OPG029 (IFN signaling evasion protein OPG029), Vaccinia virus

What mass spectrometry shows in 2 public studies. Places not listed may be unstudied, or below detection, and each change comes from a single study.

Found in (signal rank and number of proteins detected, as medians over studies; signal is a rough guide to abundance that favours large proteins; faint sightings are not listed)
• HFFF-TERT fibroblasts (Homo sapiens with Vaccinia virus) | no. 1800 of 7200 (1 study)

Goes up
• vaccinia virus 4 h vs 18 h mock — human HFFF-TERT fibroblasts — 3.9x (n=3)
• vaccinia virus 6 h vs 18 h mock — human HFFF-TERT fibroblasts — 7.4x (n=3)
• vaccinia virus 8 h vs 18 h mock — human HFFF-TERT fibroblasts — 8.1x (n=3)
• vaccinia virus 12 h vs 18 h mock — human HFFF-TERT fibroblasts — 8.7x (n=3); this study has 2 more such comparisons
• vvDD-IL15 vaccinia virus infection vs mock — human PANC-1 pancreatic carcinoma cells — 6.5x (n=4)
• vvDD-IL2 vaccinia virus infection vs mock — human PANC-1 pancreatic carcinoma cells — 5.6x (n=4)

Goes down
• C6L-deleted vs wild-type vaccinia virus infection (12 h) — human HFFF-TERT fibroblasts — 14x (n=3)